SUCLG1, Succinate--CoA ligase, Oryctolagus cuniculus

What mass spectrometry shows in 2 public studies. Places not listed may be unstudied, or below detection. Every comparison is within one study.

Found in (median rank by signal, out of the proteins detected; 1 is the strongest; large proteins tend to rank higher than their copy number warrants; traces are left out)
* liver (Oryctolagus cuniculus with Rabbit haemorrhagic disease virus) | #86 of 1200 (1 study)
* heart left ventricle | #210 of 4300 (1 study)
* liver | #110 of 1100 (1 study)